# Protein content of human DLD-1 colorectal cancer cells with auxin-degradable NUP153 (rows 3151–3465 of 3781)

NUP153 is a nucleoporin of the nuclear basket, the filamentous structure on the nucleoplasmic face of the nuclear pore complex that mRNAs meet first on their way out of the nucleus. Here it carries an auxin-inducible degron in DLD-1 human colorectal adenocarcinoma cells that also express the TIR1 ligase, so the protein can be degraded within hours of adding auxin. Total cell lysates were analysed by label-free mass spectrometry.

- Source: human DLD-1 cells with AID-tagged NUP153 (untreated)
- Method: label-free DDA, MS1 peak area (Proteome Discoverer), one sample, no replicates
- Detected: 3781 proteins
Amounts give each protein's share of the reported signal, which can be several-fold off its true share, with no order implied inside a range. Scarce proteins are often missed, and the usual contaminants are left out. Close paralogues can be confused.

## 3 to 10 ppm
Gene name,Protein id
AACS,Q86V21
ABCB7,O75027
ABCC1,P33527
ABLIM1,O14639
ACSF3,Q4G176
ACSL1,P33121
ACTR5,Q9H9F9
AGRN,O00468
AK6,Q9Y3D8
AKAP1,Q92667
AKAP17A,Q02040
AKAP9,Q99996
AMFR,Q9UKV5
ANKLE2,Q86XL3
ANKMY2,Q8IV38
APAF1,O14727
APOOL,Q6UXV4
APPL2,Q8NEU8
ARFGAP1,Q8N6T3
ARHGAP27,Q6ZUM4
ARIH1,Q9Y4X5
ARL6IP6,Q8N6S5
ARMC10,Q8N2F6
ASCC3,Q8N3C0
ATG16L1,Q676U5
ATP6V0A1,Q93050
BABAM2,Q9NXR7
BAG5,Q9UL15
BCAP29,Q9UHQ4
BMI1,P35226
BUD23,O43709
C19orf25,Q9UFG5
C5orf22,Q49AR2
CADM4,Q8NFZ8
CAMLG,P49069
CAPG,P40121
CARS2,Q9HA77
CCDC25,Q86WR0
CD180,Q99467
CDH3,P22223
CDK5,Q00535
CETN2,P41208
CFAP20,Q9Y6A4
CFAP298,P57076
CHML,P26374
CHTF18,Q8WVB6
CHTF8,P0CG13
CHURC1,Q8WUH1
CISD1,Q9NZ45
CLCC1,Q96S66
CLU,P10909
CNNM3,Q8NE01
COX11,Q9Y6N1
COX7A2L,O14548
CPPED1,Q9BRF8
CRABP2,P29373
CSNK1D,P48730
CTDSPL,O15194
CTPS2,Q9NRF8
CTSZ,Q9UBR2
CUL2,Q13617
CYCS,P99999
DDX51,Q8N8A6
DHX38,Q92620
DLG3,Q92796
DNAAF5,Q86Y56
DPH2,Q9BQC3
DPP9,Q86TI2
DTD1,Q8TEA8
DTX3L,Q8TDB6
DUS3L,Q96G46
EHBP1,Q8NDI1
EHMT1,Q9H9B1
EIF4G3,O43432
ENDOG,Q14249
ENPP4,Q9Y6X5
EPB41L5,Q9HCM4
EPHA2,P29317
EPN2,O95208
EPS8L1,Q8TE68
ERBB2,P04626
ERCC6L,Q2NKX8
EXD2,Q9NVH0
EXOC2,Q96KP1
EXOC6B,Q9Y2D4
EYA3,Q99504
FAM83B,Q5T0W9
FANCD2,Q9BXW9
FANCI,Q9NVI1
FARP1,Q9Y4F1
FBXO7,Q9Y3I1
FNBP4,Q8N3X1
FNDC3B,Q53EP0
FNTA,P49354
FOXK1,P85037
FRG1,Q14331
GEMIN7,Q9H840
GET4,Q7L5D6
GINS2,Q9Y248
GLB1L2,Q8IW92
GNPAT,O15228
GOLT1B,Q9Y3E0
GPD1L,Q8N335
GPT2,Q8TD30
GRIPAP1,Q4V328
HEBP2,Q9Y5Z4
HECTD3,Q5T447
HPGD,P15428
HS1BP3,Q53T59
IFIT5,Q13325
IKBIP,Q70UQ0
INTS5,Q6P9B9
IRF2BPL,Q9H1B7
ITPK1,Q13572
KAT7,O95251
KDM2A,Q9Y2K7
KEAP1,Q14145
KTI12,Q96EK9
L2HGDH,Q9H9P8
LANCL2,Q9NS86
LARP4,Q71RC2
LEMD2,Q8NC56
LGALS1,P09382
LGALSL,Q3ZCW2
LIMD1,Q9UGP4
LLGL1,Q15334
LONP2,Q86WA8
LRRC42,Q9Y546
LSM14A,Q8ND56
MACF1,Q9UPN3
MAGED2,Q9UNF1
MAN1B1,Q9UKM7
MAPK13,O15264
MAPRE2,Q15555
MAX,P61244
MB21D2,Q8IYB1
MBD2,Q9UBB5
MCCC1,Q96RQ3
MDN1,Q9NU22
MEAK7,Q6P9B6
MED1,Q15648
MED17,Q9NVC6
MED29,Q9NX70
MED4,Q9NPJ6
MEN1,O00255
METTL13,Q8N6R0
MFGE8,Q08431
MKLN1,Q9UL63
MLST8,Q9BVC4
MMACHC,Q9Y4U1
MMTAG2,Q9BU76
MRM1,Q6IN84
MRM3,Q9HC36
MRPL52,Q86TS9
MSMO1,Q15800
MST1R,Q04912
MT1X,P80297
MTA3,Q9BTC8
MTFP1,Q9UDX5
MVD,P53602
MYD88,Q99836
MYO5B,Q9ULV0
NABP2,Q9BQ15
NAGLU,P54802
NAXD,Q8IW45
NCAPH2,Q6IBW4
NDC80,O14777
NELFA,Q9H3P2
NFATC2IP,Q8NCF5
NFXL1,Q6ZNB6
NOL8,Q76FK4
NOP14,P78316
NR2C2AP,Q86WQ0
NSMCE1,Q8WV22
NUP153,P49790
OAS3,Q9Y6K5
OLR1,P78380
ORC2,Q13416
OSBPL11,Q9BXB4
OTUD4,Q01804
OXSM,Q9NWU1
P2RX4,Q99571
PACSIN3,Q9UKS6
PAPOLA,P51003
PAXBP1,Q9Y5B6
PCP4,P48539
PHRF1,Q9P1Y6
PINX1,Q96BK5
PITPNA,Q00169
PKN1,Q16512
PLSCR3,Q9NRY6
PNPLA2,Q96AD5
POLA1,P09884
POLR1F,Q3B726
POLR1H,Q9P1U0
POLRMT,O00411
POMK,Q9H5K3
POP1,Q99575
PPIE,Q9UNP9
PPOX,P50336
PPP6R2,O75170
PRAG1,Q86YV5
PRCC,Q92733
PRKAG1,P54619
PRPF3,O43395
PRPSAP1,Q14558
PRRC2A,P48634
PTPMT1,Q8WUK0
PTPN2,P17706
PUM3,Q15397
QSOX2,Q6ZRP7
RAB25,P57735
RABGGTA,Q92696
RALGAPB,Q86X10
RANBP9,Q96S59
RB1,P06400
REXO4,Q9GZR2
RHPN2,Q8IUC4
RIOX1,Q9H6W3
RNF170,Q96K19
RNF214,Q8ND24
RNGTT,O60942
RPL26L1,Q9UNX3
RPUSD2,Q8IZ73
RWDD4,Q6NW29
SAAL1,Q96ER3
SBNO1,A3KN83
SCLY,Q96I15
SENP3,Q9H4L4
SETD3,Q86TU7
SIRT1,Q96EB6
SLAIN2,Q9P270
SLBP,Q14493
SLC25A12,O75746
SLC29A1,Q99808
SLC35B2,Q8TB61
SLC4A1AP,Q9BWU0
SNRPG,P62308
SNX4,O95219
SORL1,Q92673
SP3,Q02447
SPG7,Q9UQ90
SRA1,Q9HD15
SREK1,Q8WXA9
STK25,O00506
STRBP,Q96SI9
STRN4,Q9NRL3
SUGP1,Q8IWZ8
SURF1,Q15526
SYK,P43405
TAF4,O00268
TAOK1,Q7L7X3
TASOR,Q9UK61
TBC1D5,Q92609
TBCD,Q9BTW9
TBK1,Q9UHD2
TCAF1,Q9Y4C2
TDP2,O95551
TIPIN,Q9BVW5
TLE3,Q04726
TM9SF1,O15321
TMEM120A,Q9BXJ8
TNFRSF10B,O14763
TNRC6B,Q9UPQ9
TOE1,Q96GM8
TOM1,O60784
TP53,P04637
TRAPPC13,A5PLN9
TREX1,Q9NSU2
TRIM56,Q9BRZ2
TRIP12,Q14669
TRMT5,Q32P41
TRRAP,Q9Y4A5
TUBB8,Q3ZCM7
TUBGCP3,Q96CW5
TXLNG,Q9NUQ3
UBE2A,P49459
UBE2C,O00762
UBE2D1,P51668
UBE3C,Q15386
UBQLN4,Q9NRR5
UNG,P13051
USP19,O94966
USP4,Q13107
VAMP2,P63027
VPS11,Q9H270
VPS26C,O14972
VPS36,Q86VN1
VPS52,Q8N1B4
WASL,O00401
WDR11,Q9BZH6
WDR13,Q9H1Z4
WDR6,Q9NNW5
WDR89,Q96FK6
XRCC4,Q13426
YIF1B,Q5BJH7
ZBTB7A,O95365
ZC3HC1,Q86WB0
ZFP91,Q96JP5
ZFYVE19,Q96K21
ZNF280C,Q8ND82
ZNF428,Q96B54
ZNF598,Q86UK7

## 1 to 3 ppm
Symbol,Accession
ARL2,P36404
BORCS6,Q96GS4
COQ6,Q9Y2Z9
KIF23,Q02241
MAP4K4,O95819
MPP7,Q5T2T1
NECTIN2,Q92692
SPTB,P11277
SRSF8,Q9BRL6
STAG1,Q8WVM7
TAF10,Q12962
ZNF24,P17028